== Zymomonas mobilis ahcY (Adenosylhomocysteinase) [Q5NR48] ==

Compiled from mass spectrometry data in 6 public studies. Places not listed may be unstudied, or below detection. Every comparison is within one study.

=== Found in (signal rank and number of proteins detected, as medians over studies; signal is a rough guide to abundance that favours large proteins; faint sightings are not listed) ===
- cultured cells — no. 110 of 1500 (6 studies, 83 to 140)

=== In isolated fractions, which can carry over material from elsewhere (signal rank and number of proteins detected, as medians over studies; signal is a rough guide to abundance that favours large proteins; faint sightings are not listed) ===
- cultured cells, culture medium — no. 140 of 1200 (1 study)

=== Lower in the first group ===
- cellobiose-adapted growth vs glucose growth [extracellular fraction (culture supernatant) of Zymomonas mobilis ZM4 expressing Caulobacter crescentus glycosyl hydrolase GH3]: 1.6× (n=3)
- 0.15 M isobutanol vs untreated minimal medium [Zymomonas mobilis ZM4 cultures grown anaerobically]: 1.7× (n=4)